## HUWE1 (HECT-type E3 ubiquitin transferase), Felis catus

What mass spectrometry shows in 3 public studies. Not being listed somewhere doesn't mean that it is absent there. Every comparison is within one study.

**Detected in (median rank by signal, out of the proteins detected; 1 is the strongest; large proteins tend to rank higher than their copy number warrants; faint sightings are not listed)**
  renal cortex	#1000 of 2600 (1 study)
  blood serum	#840 of 1600 (1 study)
  oocytes	#1200 of 3200 (1 study)
  renal medulla	#1100 of 2400 (1 study)